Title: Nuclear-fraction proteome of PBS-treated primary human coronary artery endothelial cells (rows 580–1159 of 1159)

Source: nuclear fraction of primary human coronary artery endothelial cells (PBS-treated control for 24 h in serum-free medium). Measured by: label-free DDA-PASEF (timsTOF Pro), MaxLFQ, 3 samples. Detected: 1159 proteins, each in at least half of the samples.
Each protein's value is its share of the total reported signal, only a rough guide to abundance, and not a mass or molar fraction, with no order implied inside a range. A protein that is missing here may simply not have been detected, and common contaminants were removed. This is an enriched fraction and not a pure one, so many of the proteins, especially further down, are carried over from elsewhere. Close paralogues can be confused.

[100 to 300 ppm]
Symbol	Accession
AAAS	Q9NRG9
ABCF2	Q9UG63
ABLIM3	O94929
ACADVL	P49748
ACAT1	P24752
ACLY	P53396
ACOT9	Q9Y305
ACSL3	O95573
ACTL6A	O96019
ACTN4	O43707
ACTR5	Q9H9F9
ADAM9	Q13443
ADNP	Q9H2P0
AGK	Q53H12
AHCTF1	Q8WYP5
AIMP2	Q13155
AKAP8L	Q9ULX6
ALCAM	Q13740
ALKBH5	Q6P6C2
AP2A1	O95782
API5	Q9BZZ5
ARHGEF15	O94989
ARPC2	O15144
ASPH	Q12797
ATP2B4	P23634
ATP5MF	P56134
ATP5PD	O75947
ATP5PO	P48047
B2M	P61769
BACC1	Q8IXM2
BAG2	O95816
BAZ1B	Q9UIG0
BCKDK	O14874
BPTF	Q12830
BUB3	O43684
BYSL	Q13895
C11orf98	E9PRG8
C18orf21	Q32NC0
C19orf53	Q9UNZ5
C5orf24	Q7Z6I8
CACNA2D1	P54289
CALR	P27797
CAPZA2	P47755
CBX1	P83916
CBX5	P45973
CCDC12	Q8WUD4
CCT2	P78371
CCT3	P49368
CCT6A	P40227
CD2BP2	O95400
CDK9	P50750
CDYL	Q9Y232
CDYL2	Q8N8U2
CEP170	Q5SW79
CGGBP1	Q9UFW8
CGNL1	Q0VF96
CHMP4B	Q9H444
CKAP5	Q14008
CLTA	P09496
CLTC	Q00610
CMAS	Q8NFW8
COIL	P38432
COL4A1	P02462
COL4A2	P08572
COL5A1	P20908
COLGALT1	Q8NBJ5
COPA	P53621
COX5B	P10606
CPSF2	Q9P2I0
CPSF3	Q9UKF6
CRNKL1	Q9BZJ0
CS	O75390
CSTF1	Q05048
CSTF2T	Q9H0L4
CSTF3	Q12996
CTNNBL1	Q8WYA6
CTSB	P07858
CUX1	A0A2R8Y852
CWC25	Q9NXE8
CYB5R3	P00387
DAPK3	O43293
DBN1	Q16643
DDX1	Q92499
DDX24	Q9GZR7
DDX3X	O00571
DDX41	Q9UJV9
DDX46	Q7L014
DDX50	Q9BQ39
DDX56	Q9NY93
DHX37	Q8IY37
DIDO1	Q9BTC0
DNAJB4	Q9UDY4
DNTTIP1	Q9H147
DNTTIP2	Q5QJE6
DPF2	Q92785
DPM1	O60762
DYNC1H1	Q14204
DYNLL1	P63167
ECH1	Q13011
ECHS1	P30084
EDF1	O60869
EHMT2	Q96KQ7
EIF2S2	P20042
EML3	Q32P44
ENO1	P06733
EPHA2	P29317
ERCC2	P18074
ERLIN1	O75477
ESF1	Q9H501
ESS2	Q96DF8
ESYT1	Q9BSJ8
ETFA	P13804
ETV6	P41212
EXOSC2	Q13868
EXOSC4	Q9NPD3
EXOSC8	Q96B26
FBLIM1	Q8WUP2
FDXR	P22570
FEN1	P39748
FHL2	Q14192
FKBP11	Q9NYL4
FLNC	Q14315
FNBP4	Q8N3X1
FOXK1	P85037
FOXK2	Q01167
FRG1	Q14331
FYTTD1	Q96QD9
G3BP1	Q13283
GALNT2	Q10471
GATAD2B	Q8WXI9
GIMAP1	Q8WWP7
GIT1	Q9Y2X7
GLG1	Q92896
GLYR1	Q49A26
GNAS	P63092
GNL2	Q13823
GNS	P15586
GPATCH8	Q9UKJ3
GPX8	Q8TED1
GTF2H2	Q13888
GTF2I	P78347
GTF3C1	Q12789
GTF3C4	Q9UKN8
H1-1	Q02539
HDLBP	A0A024R4E5
HK1	P19367
HMG20A	Q9NP66
HMGN4	O00479
HMOX1	P09601
HNRNPH2	P55795
HNRNPUL2	Q1KMD3
HSD17B4	P51659
HYOU1	Q9Y4L1
IDH2	P48735
IGF2BP1	Q9NZI8
IGF2BP3	O00425
IGFBP7	Q16270
IKBIP	Q70UQ0
ILK	A0A0A0MTH3
IMMT	Q16891
IMP3	Q9NV31
INTS1	Q8N201
ISY1	Q9ULR0
ITGA2	P17301
ITGA3	P26006
ITGA6	P23229
ITGB3	P05106
ITPRID2	P28290
KHDRBS3	O75525
KIF4A	O95239
KMT2A	Q03164
KTN1	Q86UP2
LACTB	P83111
LAMP1	P11279
LAMTOR1	Q6IAA8
LARS1	Q9P2J5
LBR	Q14739
LEMD3	Q9Y2U8
LIG3	P49916
LMO7	E9PMS6
LSM2	Q9Y333
LSM6	P62312
LSM7	Q9UK45
LUC7L2	Q9Y383
MAFF	Q9ULX9
MAGT1	Q9H0U3
MAK16	Q9BXY0
MANF	P55145
MAP1B	P46821
MARCKS	P29966
MARS1	P56192
MAT2B	Q9NZL9
MBD1	Q9UIS9
MBD3	O95983
MCM3AP	O60318
MDH2	P40926
MECOM	Q03112
MECP2	P51608
MED11	Q9P086
MED15	Q96RN5
MED17	Q9NVC6
MED20	Q9H944
MNAT1	P51948
MPG	P29372
MPHOSPH10	O00566
MRTO4	Q9UKD2
MSH6	P52701
MTDH	Q86UE4
MTHFD1	P11586
MTREX	P42285
MVP	Q14764
MYCT1	Q8N699
NAT10	Q9H0A0
NCBP3	Q53F19
NCOA5	Q9HCD5
NDC1	Q9BTX1
NDUFA5	Q16718
NDUFA6	P56556
NDUFA7	O95182
NDUFB10	O96000
NDUFB4	O95168
NDUFB6	O95139
NDUFS1	P28331
NDUFS4	O43181
NDUFS5	O43920
NDUFS6	O75380
NDUFV1	P49821
NDUFV2	P19404
NFIB	A0A1B0GU97
NHERF2	Q15599
NIFK	Q9BYG3
NKRF	O15226
NOC2L	Q9Y3T9
NOC4L	Q9BVI4
NOL10	Q9BSC4
NOL8	Q76FK4
NOL9	Q5SY16
NOLC1	A0A0A0MRM9
NOP16	Q9Y3C1
NOP53	Q9NZM5
NRAS	P01111
NUDT21	O43809
NUP155	O75694
NUP160	Q12769
NUP205	Q92621
NUP42	O15504
NUP43	Q8NFH3
NUP54	Q7Z3B4
NUP85	Q9BW27
NUP88	Q99567
NXF1	Q9UBU9
PCBP2	F8VZX2
PCYT1A	P49585
PDHB	P11177
PDIA4	P13667
PDIA5	Q14554
PDLIM1	O00151
PDLIM5	Q96HC4
PDS5B	Q9NTI5
PFN1	P07737
PHF2	O75151
PHF3	Q92576
PHF6	Q8IWS0
PLXND1	Q9Y4D7
POGZ	Q7Z3K3
POLR1A	O95602
POLR1C	O15160
POLR1D	P0DPB6
POLR1E	Q9GZS1
POLR1F	Q3B726
POLR2A	P24928
POLR2C	P19387
POP1	Q99575
PPHLN1	Q8NEY8
PPIB	P23284
PPIE	Q9UNP9
PPP1CA	P62136
PPP1R10	Q96QC0
PPP1R12C	Q9BZL4
PRDX4	Q13162
PRDX5	P30044
PRKAR2A	P13861
PRKCSH	P14314
PROCR	Q9UNN8
PRPF38A	Q8NAV1
PRR14	Q9BWN1
PRRC2A	P48634
PSMC1	P62191
PSMC3	P17980
PSMC5	P62195
PSMD11	O00231
PSMD4	P55036
PTBP3	O95758
PTMA	P06454
PTPN1	P18031
PTPN14	Q15678
PUM3	Q15397
PWP2	Q15269
PYCR1	P32322
QKI	Q96PU8
RAB13	P51153
RAB34	Q9BZG1
RAB5C	P51148
RAC1	P63000
RAC2	P15153
RACK1	P63244
RAD21	O60216
RAI1	Q7Z5J4
RARS1	P54136
RAVER1	A0A087WZ13
RBBP6	Q7Z6E9
RBBP7	Q16576
RBM15B	Q8NDT2
RBM27	Q9P2N5
RBM28	Q9NW13
RBM34	P42696
RBM4	Q9BWF3
RBM5	P52756
RBM7	Q9Y580
RBM8A	Q9Y5S9
RCC2	Q9P258
RCN1	Q15293
RFC1	P35251
RFC4	P35249
RFC5	P40937
RHOC	P08134
RIF1	Q5UIP0
RING1	Q06587
RPA3	P35244
RPF1	Q9H9Y2
RPL22	P35268
RPL39	P62891
RPLP0	P05388
RPP38	P78345
RPS9	P46781
RRP7A	Q9Y3A4
RRP8	O43159
RRP9	O43818
RSL24D1	Q9UHA3
SAP130	Q9H0E3
SARNP	P82979
SCAF1	Q9H7N4
SCAF11	Q99590
SCCPDH	Q8NBX0
SCP2	P22307
SDAD1	Q9NVU7
SEC13	P55735
SEC22B	O75396
SEC61G	P60059
SEH1L	Q96EE3
SEPTIN11	Q9NVA2
SEPTIN7	Q16181
SERBP1	Q8NC51
SFSWAP	Q12872
SLC3A2	P08195
SLU7	O95391
SMAD1	Q15797
SMARCA2	P51531
SMARCA4	P51532
SMARCC1	Q92922
SMARCD2	Q92925
SMARCE1	Q969G3
SMC3	Q9UQE7
SMCHD1	A6NHR9
SMNDC1	O75940
SNRNP27	Q8WVK2
SNRPD1	P62314
SNRPF	P62306
SP100	P23497
SPECC1L	Q69YQ0
SPEN	Q96T58
SQOR	Q9Y6N5
SQSTM1	Q13501
SRBD1	Q8N5C6
SRPRB	Q9Y5M8
SRRT	Q9BXP5
SSR4	P51571
SSRP1	Q08945
STOML2	Q9UJZ1
SUGP2	Q8IX01
SUPT4H1	P63272
SYNCRIP	O60506
SYNM	O15061
TAF15	Q92804
TAF4	O00268
TANC1	Q9C0D5
THOC2	Q8NI27
THOC3	Q96J01
THOC5	Q13769
THOC6	Q86W42
THOC7	Q6I9Y2
THYN1	Q9P016
TKT	P29401
TLK2	Q86UE8
TLN1	Q9Y490
TMEM201	Q5SNT2
TMEM209	Q96SK2
TMEM263	Q8WUH6
TMOD3	Q9NYL9
TMTC3	Q6ZXV5
TOP2A	P11388
TPP1	O14773
TRIM25	Q14258
TRIOBP	Q9H2D6
TRIP12	A0A6Q8PHK0
TUBA1C	Q9BQE3
TXLNA	P40222
U2AF2	P26368
U2SURP	O15042
UBA52	P62987
UBE2I	P63279
UBL5	Q9BZL1
UHRF2	Q96PU4
UQCRC1	P31930
UTP15	Q8TED0
UTP18	Q9Y5J1
UTP20	O75691
VAMP3	Q15836
VASP	P50552
VDAC3	Q9Y277
VEZF1	Q14119
WDR3	Q9UNX4
WDR36	Q8NI36
WDR46	O15213
WDR55	Q9H6Y2
WDR74	Q6RFH5
WDR82	Q6UXN9
WIZ	A0A669KAV7
WTAP	Q15007
YES1	P07947
YLPM1	P49750
YWHAG	P61981
YWHAQ	P27348
ZC3H13	Q5T200
ZC3H18	Q86VM9
ZC3HAV1	Q7Z2W4
ZC3HC1	Q86WB0
ZFR	Q96KR1
ZMYM4	Q5VZL5
ZMYND8	A0A087WVZ6
ZNF207	O43670
ZNF318	Q5VUA4
ZNF512B	Q96KM6
ZNF593	O00488
ZNF687	Q8N1G0
ZNF800	Q2TB10
ZYX	Q15942

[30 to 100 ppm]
Gene	Protein id
ABLIM1	O14639
ACO2	Q99798
ACTR1A	P61163
AFDN	P55196
AFG3L2	Q9Y4W6
AHDC1	Q5TGY3
AKAP8	O43823
ALDOA	P04075
AQR	O60306
ARID1B	A0A3F2YNW7
ATP6V1A	P38606
ATRX	P46100
BAZ2A	Q9UIF9
BCAP31	P51572
CALCRL	Q16602
CAMK2D	Q13557
CDH2	P19022
CENPB	P07199
CENPC	Q03188
CHD2	O14647
CHLSN	Q9BRJ6
CHRAC1	Q9NRG0
COL18A1	P39060
COMT	P21964
CPSF4	O95639
CRIP2	P52943
DARS1	P14868
DDB1	Q16531
DGCR8	Q8WYQ5
DMAP1	Q9NPF5
DNAJC19	Q96DA6
DNAJC9	Q8WXX5
DNMT1	P26358
DOCK6	Q96HP0
DPY30	Q9C005
EHMT1	Q9H9B1
ELF1	P32519
ELOA	Q14241
EMC7	Q9NPA0
EP300	Q09472
EP400	Q96L91
ERC1	Q8IUD2
ESAM	Q96AP7
EXOSC9	Q06265
F11R	Q9Y624
FCF1	Q9Y324
FXR1	P51114
GPX1	P07203
HMOX2	P30519
HSPA1A	P0DMV8
IGF2BP2	Q9Y6M1
ITGB4	P16144
KANK1	Q14678
KANSL3	Q9P2N6
KAT5	Q92993
KDM1A	O60341
KIAA1671	Q9BY89
KIF2A	O00139
KNOP1	Q1ED39
LSM12	Q3MHD2
MIDEAS	Q6PJG2
MMP14	P50281
MORF4L1	Q9UBU8
MPHOSPH8	Q99549
MYO5A	Q9Y4I1
NCOR2	Q9Y618
NDUFB7	P17568
NEPRO	Q6NW34
NFIC	P08651
NRF1	Q16656
NSF	P46459
NUP50	Q9UKX7
NUP58	Q9BVL2
PAK1IP1	Q9NWT1
PCNP	Q8WW12
PDCD6IP	Q8WUM4
PGAM1	P18669
PHF8	Q9UPP1
PHLDB1	Q86UU1
PITRM1	Q5JRX3
PLGRKT	Q9HBL7
PLOD1	Q02809
PLS3	P13797
POLR1B	Q9H9Y6
POLR2L	P62875
POM121	Q96HA1
PSMA6	P60900
PTRH1	Q86Y79
QARS1	P47897
RBM3	P98179
REXO4	Q9GZR2
RFC2	P35250
RFLNB	Q8N5W9
RGS19	P49795
ROBO4	Q8WZ75
RPN2	P04844
RSF1	Q96T23
SFXN1	Q9H9B4
SHROOM4	Q9ULL8
SIN3A	Q96ST3
SLFN11	Q7Z7L1
SPTY2D1	Q68D10
SRSF5	Q13243
STEEP1	Q9H5V9
STX12	Q86Y82
SVIL	O95425
SYNE1	Q8NF91
TAF8	Q7Z7C8
TAF9	Q16594
TBL2	Q9Y4P3
TCF20	Q9UGU0
TEK	Q02763
TFIP11	Q9UBB9
TFRC	P02786
TMA16	Q96EY4
TPM2	Q5TCU3
TRRAP	Q9Y4A5
TUBG1	P23258
UACA	Q9BZF9
UGGT1	Q9NYU2
VRK1	A0A7P0T824
WDR1	O75083
XAB2	Q9HCS7
XPC	Q01831
YBX1	P67809
YEATS4	O95619
ZC3H11A	O75152
ZCCHC8	Q6NZY4
ZCCHC9	Q8N567
ZNF148	Q9UQR1
ZNF185	O15231
ZNF384	Q8TF68
ZNF740	Q8NDX6